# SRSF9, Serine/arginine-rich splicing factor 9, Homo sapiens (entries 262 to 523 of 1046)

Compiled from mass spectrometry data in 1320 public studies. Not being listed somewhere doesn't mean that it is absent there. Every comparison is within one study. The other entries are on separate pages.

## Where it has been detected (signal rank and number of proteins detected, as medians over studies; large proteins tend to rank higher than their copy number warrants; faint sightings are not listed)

* PLB-985 cells — #920 of 5900 (1 study)
* articular chondrocytes — #1000 of 7200 (1 study)
* striatum — #350 of 840 (1 study)
* MEL202 R625G-DEG cells — #1100 of 7900 (1 study)
* LN-229 cells — #640 of 2900 (1 study)
* colorectal cancer organoids — #820 of 4600 (4 studies, 740 to 1700)
* medial ganglionic eminence — #330 of 760 (1 study)
* SIG-M5 cells — #920 of 5800 (1 study)
* HCT116 cells — #880 of 5300 (33 studies, middle half 680 to 1200)
* liver endothelial cells — #1100 of 8400 (1 study)
* SK-N-SH cells (Homo sapiens with West Nile virus) — #690 of 3200 (1 study)
* iPS cells — #700 of 3400 (5 studies, 320 to 1000)
* embryoid bodies — #1000 of 7200 (1 study)
* astrocytes (Homo sapiens with Severe acute respiratory syndrome coronavirus 2) — #910 of 5600 (1 study)
* HLE-B3 cells — #830 of 4600 (1 study)
* dentate gyrus — #860 of 4900 (1 study)
* SU.86.86 cells — #1100 of 7900 (1 study)
* ALL-SIL cells — #710 of 3300 (1 study)
* brain microvascular endothelial cells — #860 of 4900 (5 studies, 680 to 940)
* LS174T cells — #850 of 4700 (2 studies, 760 to 950)
* H1975 cells — #680 of 3000 (1 study)
* tumor pericytes — #930 of 5600 (1 study)
* ARPE-19 cells — #1000 of 6600 (2 studies, 930 to 1100)
* KARPAS-45 cells — #720 of 3400 (1 study)
* HCT-15 cells — #960 of 5900 (2 studies, 91 to 1800)
* THP-1 cells (Homo sapiens with Semliki Forest virus) — #880 of 4900 (1 study)
* iPSC-derived astrocytes — #1000 of 6800 (4 studies, 380 to 1400)
* ME-1 cells — #950 of 5800 (1 study)
* MO3.13 cells — #560 of 2000 (3 studies, 420 to 2000)
* Caco-2 cells (Homo sapiens with Severe acute respiratory syndrome coronavirus 2) — #900 of 5100 (4 studies, 760 to 1600)
* coronary artery endothelial cells — #870 of 4700 (3 studies, 270 to 1100)
* MDA-MB-436 cells — #510 of 1600 (1 study)
* DLD-1 cells — #780 of 3800 (9 studies, middle half 600 to 820)
* KG-1 cells — #980 of 6000 (1 study)
* THP-1 cells — #840 of 4400 (19 studies, middle half 570 to 1100)
* MOLT-16 cells — #730 of 3400 (1 study)
* SW480 cells — #1000 of 6500 (9 studies, middle half 940 to 1500)
* Panc-1 cells — #970 of 5900 (7 studies, 760 to 1400)
* NIH:OVCAR-3 cells — #890 of 4900 (1 study)
* embryo — #440 of 1200 (1 study)
* Huh1 cells — #980 of 5900 (2 studies, 440 to 1500)
* transplanted colon organoids — #870 of 4700 (1 study)
* JSQ-3 cells — #730 of 3300 (1 study)
* SK-MEL-28 cells — #1100 of 7000 (2 studies, 530 to 1600)
* 1321N1 cells — #1300 of 11000 (1 study)
* iPSC-derived microglia — #1000 of 6700 (2 studies, 1000 to 1100)
* A549 cells (Homo sapiens with Simian adenovirus Y25 with Severe acute respiratory syndrome coronavirus 2) — #1000 of 6400 (1 study)
* C-28/I2 cells — #790 of 3800 (1 study)
* CD34+ bone marrow cells — #820 of 4100 (1 study)
* CHME3 cells — #790 of 3800 (1 study)
* choroid plexus organoids — #1000 of 6300 (1 study)
* adipose-derived stem cells — #710 of 3100 (1 study)
* OCI-AML5 cells — #990 of 5900 (1 study)
* TIG-3 cells — #1100 of 6700 (1 study)
* JeKo-1 cells — #960 of 5500 (1 study)
* OVSAHO cells — #910 of 5000 (1 study)
* 2102Ep cells — #730 of 3200 (1 study)
* blood outgrowth endothelial cells — #1200 of 8300 (1 study)
* NALM-6 cells — #1200 of 8100 (1 study)
* pancreatic islets — #890 of 4700 (3 studies, 880 to 1200)
* liver sinusoidal endothelial cells — #1100 of 6800 (1 study)
* H4 cells — #930 of 5100 (1 study)
* MKN cells — #620 of 2200 (1 study)
* RMG-1 cells — #660 of 2500 (1 study)
* iPSC-derived neural stem cells (Homo sapiens with Dengue virus) — #500 of 1500 (1 study)
* A375 cells — #990 of 5800 (15 studies, middle half 710 to 1300)
* Huh7 cells (Homo sapiens with Zika virus) — #560 of 1800 (1 study)
* skin fibroblasts — #870 of 4400 (7 studies, 810 to 1900)
* N/TERT-1 keratinocytes — #1100 of 6900 (1 study)
* glioblastoma stem cells — #720 of 2900 (2 studies, 630 to 800)
* HFFF2 cells (Homo sapiens with Human betaherpesvirus 5) — #1100 of 6800 (1 study)
* A549 cells — #1000 of 6300 (28 studies, middle half 750 to 1200)
* DKFZ-BT66 cells — #1000 of 5700 (1 study)
* CD4+ T cells — #950 of 5200 (4 studies, 250 to 1100)
* HPAF-II cells — #690 of 2700 (3 studies, 360 to 1100)
* RD cells (Homo sapiens with Enterovirus A71) — #680 of 2600 (1 study)
* HMEC-1 cells — #770 of 3300 (1 study)
* osteosarcoma cells — #1100 of 7100 (1 study)
* ovarian tumor — #1100 of 7300 (3 studies, 1100 to 1900)
* HEK293T cells (Homo sapiens with Human immunodeficiency virus 2) — #380 of 820 (1 study)
* Ramos cells — #900 of 4500 (5 studies, 380 to 3000)
* MDA-MB-231 cells — #860 of 4200 (39 studies, middle half 600 to 1200)
* KM12L4a cells — #1000 of 5600 (1 study)
* RERF-LC-KJ cells — #770 of 3300 (1 study)
* PEER cells — #790 of 3400 (1 study)
* cortical neurons — #630 of 2200 (1 study)
* maternal-fetal contact region — #470 of 1200 (1 study)
* PNT1A cells — #990 of 5300 (1 study)
* iPSC-derived neuronal cells — #1200 of 7600 (1 study)
* A549-ACE2 cells (Homo sapiens with Severe acute respiratory syndrome coronavirus 2) — #1000 of 5700 (3 studies, 720 to 1500)
* SCC13 cells — #900 of 4400 (1 study)
* trophectoderm-like cells — #1300 of 8600 (1 study)
* PL45 cells — #680 of 2500 (1 study)
* MM.1S cells — #1000 of 5600 (8 studies, middle half 990 to 1900)
* NCI-H660 cells — #1300 of 9500 (1 study)
* HFFF-TERT fibroblasts (Homo sapiens with Human betaherpesvirus 5) — #1200 of 7000 (2 studies, 870 to 1400)
* SCC61 cells — #790 of 3300 (1 study)
* SeAx cells — #810 of 3500 (1 study)
* thymus — #760 of 3100 (1 study)
* PC-3 and PC-3M cells — #710 of 2600 (1 study)
* pancreatic cancer cell lines — #820 of 3500 (1 study)
* SD-1 cells — #1100 of 5700 (1 study)
* AGS cells — #1000 of 5300 (3 studies, 420 to 1200)
* EOL-1 cells — #1100 of 5900 (1 study)
* rectal cancer — #880 of 4000 (1 study)
* Purkinje cells — #810 of 3400 (1 study)
* CD4+CCR6+ T cells — #990 of 5000 (1 study)
* HGEK-16 gingival keratinocytes — #780 of 3100 (1 study)
* CD8+ CAR-T cells — #1100 of 6400 (1 study)
* T47D cells — #920 of 4300 (8 studies, middle half 680 to 1100)
* low-grade serous ovarian carcinoma cell lines — #1000 of 5500 (1 study)
* SNU-387 cells — #1100 of 6300 (2 studies, 800 to 1400)
* HFF-1 cells — #960 of 4700 (4 studies, 700 to 1400)
* U2OS cells — #1000 of 5000 (19 studies, middle half 740 to 1400)
* P12-ICHIKAWA cells — #820 of 3300 (1 study)
* ReN-derived astrocytes — #680 of 2300 (1 study)
* urothelial tumor cells — #860 of 3700 (1 study)
* KM12C cells — #1200 of 6800 (1 study)
* urothelial tumoroids — #880 of 3800 (1 study)
* Huh7 cells (Homo sapiens with Poliovirus) — #600 of 1800 (1 study)
* astrocytes — #900 of 4000 (3 studies, 610 to 1200)
* ECRF24 cells — #820 of 3300 (1 study)
* intestinal organoid monolayers (Homo sapiens with microbial community) — #1100 of 6300 (1 study)
* umbilical cord blood — #670 of 2200 (1 study)
* iPSC-derived myoblasts — #1100 of 5700 (1 study)
* T24 cells — #950 of 4400 (4 studies, 220 to 1600)
* BT-474 cells — #1100 of 5800 (4 studies, 150 to 1800)
* GAMG cells — #1200 of 7000 (2 studies, 1100 to 1400)
* OECM-1 cells — #1200 of 6700 (1 study)
* SK-N-SH cells (Homo sapiens with Severe acute respiratory syndrome coronavirus 2) — #990 of 4600 (1 study)
* prostate — #990 of 4700 (2 studies, 940 to 1100)
* peripheral blood leukocytes — #930 of 4100 (1 study)
* HGEK-16 gingival keratinocytes (Homo sapiens with Aggregatibacter aphrophilus with Aggregatibacter actinomycetemcomitans) — #840 of 3300 (1 study)
* HSB-2 cells — #840 of 3300 (1 study)
* lymphoma cell lines — #1400 of 9100 (1 study)
* SK-MEL-239 cells — #1000 of 4700 (1 study)
* A431/CCKBR cells — #870 of 3500 (1 study)
* WM239A cells — #1200 of 7200 (1 study)
* U-87 MG cells — #1300 of 7400 (3 studies, 820 to 1400)
* granulosa cells — #930 of 4000 (4 studies, 440 to 1400)
* A549 cells (Homo sapiens with Influenza B virus) — #1100 of 5300 (1 study)
* HSMM-C3 cells — #950 of 4100 (1 study)
* Mono-Mac-6 cells — #1200 of 6000 (1 study)
* OCI-AML3 cells — #980 of 4300 (3 studies, 520 to 1100)
* hepatic stellate cells — #1200 of 6400 (1 study)
* MM6 cells — #1200 of 5900 (1 study)
* bone marrow leukemic blasts — #700 of 2200 (1 study)
* HGEK-16 gingival keratinocytes (Homo sapiens with Aggregatibacter actinomycetemcomitans) — #870 of 3300 (1 study)
* lung airway cells — #580 of 1500 (1 study)
* UMRC-2 cells — #740 of 2400 (1 study)
* ERα-CALUX cells — #1000 of 4700 (1 study)
* PC-3 cells — #1200 of 5800 (10 studies, middle half 760 to 1500)
* endometrial organoids — #490 of 1100 (1 study)
* HGEK-16 gingival keratinocytes (Homo sapiens with Aggregatibacter aphrophilus) — #870 of 3300 (1 study)
* Caki-1 cells — #800 of 2800 (2 studies, 700 to 890)
* MDA-MB-468 cells — #1100 of 5600 (5 studies, 850 to 2200)
* skin-derived mast cells — #970 of 4100 (1 study)
* placental villi — #860 of 3200 (1 study)
* PL-21 cells — #1200 of 5700 (1 study)
* breast tumor — #870 of 3200 (9 studies, middle half 730 to 1300)
* AMO-1 cells — #960 of 3900 (2 studies, 860 to 1100)
* DKFZ-BT40 cells — #1200 of 5600 (1 study)
* pancreatic duct-like organoids — #1100 of 5200 (2 studies, 650 to 1600)
* A549 cells (Homo sapiens with Severe acute respiratory syndrome coronavirus 2) — #980 of 4100 (4 studies, 820 to 1200)
* spleen — #880 of 3200 (1 study)
* U937 cells — #1100 of 5400 (6 studies, 720 to 1600)
* MCF7 and T47D cells — #1300 of 7400 (1 study)
* placental villi (Homo sapiens with Zika virus) — #880 of 3200 (1 study)
* cerebellar white matter — #460 of 890 (1 study)
* A549-hACE2 cells — #1300 of 6700 (1 study)
* umbilical vein endothelial cells — #1000 of 4100 (6 studies, 480 to 1200)
* A549-hACE2 cells (Homo sapiens with Severe acute respiratory syndrome coronavirus 2) — #1300 of 6700 (1 study)
* Caki-2 cells — #890 of 3300 (1 study)
* stem cell-derived cerebral organoids — #1200 of 5600 (1 study)
* ovarian clear cell carcinoma cells — #1200 of 6100 (1 study)
* LNCaP cells — #1100 of 5000 (8 studies, middle half 920 to 1300)
* cerebellar cortex — #440 of 790 (1 study)
* metastatic pancreatic ductal adenocarcinoma tumor — #1300 of 7000 (1 study)
* dermal fibroblasts — #1200 of 5700 (8 studies, middle half 700 to 1600)
* luminal progenitor cells — #1200 of 5800 (1 study)
* RH36 cells — #1000 of 4300 (1 study)
* KURAMOCHI cells — #1100 of 5100 (1 study)
* metastatic tumor — #730 of 2100 (1 study)
* OKF6/TERT1 cells — #1000 of 4100 (1 study)
* HPNE cells — #1100 of 4900 (1 study)
* naive T cells — #1200 of 5400 (1 study)
* HBEC3-KT cells — #1100 of 4600 (1 study)
* cardiac fibroblasts — #1000 of 3900 (1 study)
* WPMY-1 cells — #900 of 3100 (1 study)
* HT-1080 cells — #1200 of 5000 (5 studies, 620 to 1500)
* mesenchymal stem cells — #1100 of 4800 (4 studies, 710 to 1900)
* Caco-2 cells — #1200 of 5200 (5 studies, 850 to 3200)
* craniopharyngioma — #990 of 3600 (1 study)
* induced neurons — #1300 of 5900 (5 studies, 530 to 1300)
* D283 Med cells — #1600 of 9600 (1 study)
* endothelial cells — #850 of 2700 (2 studies, 360 to 1300)
* epidermal keratinocytes — #960 of 3400 (2 studies, 400 to 1500)
* fibroblasts — #1300 of 5700 (6 studies, 300 to 2100)
* aortic smooth muscle cells — #1200 of 5300 (1 study)
* Hep3B2.1-7 cells — #1300 of 6600 (1 study)
* NCI-H1650 cells — #960 of 3300 (1 study)
* T-ALL cells — #1200 of 4800 (2 studies, 270 to 2000)
* iPSC-derived midbrain dopaminergic neurons — #1400 of 6800 (2 studies, 410 to 2300)
* trophectoderm stem cells — #910 of 3000 (1 study)
* synovial fibroblasts — #1100 of 4100 (2 studies, 280 to 1800)
* THP-1 macrophages — #1200 of 4800 (9 studies, middle half 840 to 1400)
* MRC-5 cells — #1200 of 4700 (2 studies, 1000 to 1300)
* aortic endothelial cells — #1300 of 6100 (2 studies, 780 to 1900)
* QH cells — #1000 of 3500 (1 study)
* SW1990 cells — #1400 of 7000 (1 study)
* NCI-H2030 cells — #1300 of 5600 (2 studies, 1100 to 1500)
* melanoma tumor — #890 of 2700 (1 study)
* MCF7-TR cells — #610 of 1300 (1 study)
* C-33 A cells — #630 of 1400 (1 study)
* LM3 cells — #1200 of 5300 (1 study)
* NCH82 cells — #870 of 2600 (1 study)
* cancer cell lines — #1400 of 6900 (2 studies, 1300 to 1500)
* vertebra — #1300 of 5700 (1 study)
* placenta — #770 of 2000 (2 studies, 730 to 810)
* SEM cells — #1600 of 8100 (1 study)
* MRC-5 cells (Homo sapiens with Simian adenovirus Y25 with Severe acute respiratory syndrome coronavirus 2) — #1300 of 5900 (1 study)
* cervical squamous cell carcinoma cells — #1400 of 6300 (1 study)
* RC-K8 cells — #1500 of 7800 (1 study)
* memory T cells — #1300 of 5500 (1 study)
* CD4+ CAR-T cells — #1200 of 5100 (1 study)
* HPDE cells — #880 of 2500 (1 study)
* skin organoid epidermis — #1500 of 7100 (1 study)
* oral squamous cell carcinoma — #1200 of 4600 (1 study)
* anterior lens capsule — #1300 of 5500 (1 study)
* NUGC cells — #840 of 2200 (1 study)
* RPE1 cells — #1100 of 3800 (4 studies, 970 to 1100)
* GSC456 glioblastoma stem cells — #1500 of 7000 (1 study)
* mammary epithelial and breast cancer cell lines — #1200 of 4300 (1 study)
* HaCaT cells — #1100 of 3900 (7 studies, 130 to 1600)
* 451Lu cells — #1100 of 4000 (1 study)
* kidney tubular epithelial cells — #1700 of 9200 (1 study)
* pelvis — #1300 of 5400 (1 study)
* intracellular in epithelial cells (Pseudomonas aeruginosa with Homo sapiens) — #1200 of 4200 (1 study)
* thyroid gland — #1100 of 4100 (2 studies, 770 to 1500)
* keratinocytes — #1200 of 4200 (4 studies, 740 to 2100)
* trophoblast stem cells — #1300 of 5200 (2 studies, 1200 to 1500)
* AsPC-1 cells — #1100 of 4000 (3 studies, 710 to 1200)
* RPTEC/TERT1 cells — #1100 of 3300 (2 studies, 1000 to 1100)
* HFE cells — #740 of 1700 (1 study)
* THP-1 macrophages (Homo sapiens with Vaccinia virus) — #1500 of 7200 (1 study)
* Ishikawa cells — #1300 of 5400 (2 studies, 1200 to 1400)
* liver metastasis — #1500 of 7000 (1 study)
* kidney tubules — #1300 of 5000 (1 study)
* lung — #1300 of 4700 (7 studies, 720 to 1600)
* pericytes (Homo sapiens with Severe acute respiratory syndrome coronavirus 2) — #1500 of 6500 (1 study)
* activated CD4+ T cells — #1100 of 3400 (1 study)
* peripheral blood mononuclear cells — #1400 of 5900 (5 studies, 390 to 3500)
* cardiac organoids — #1300 of 5200 (2 studies, 810 to 1900)
* BT40 cells — #1300 of 4600 (1 study)
* podocytes — #1000 of 2900 (1 study)
* NCI-H1568 cells — #1600 of 7200 (1 study)
* retina — #1200 of 4100 (2 studies)
* LNCaP AI cells — #1500 of 6700 (1 study)
* SUIT-2 cells — #900 of 2300 (2 studies, 860 to 950)
* BT-549 cells — #1500 of 5900 (4 studies, 500 to 2000)
* retinal pigment epithelium — #1600 of 7100 (1 study)
* N/TERT keratinocytes — #1300 of 4700 (1 study)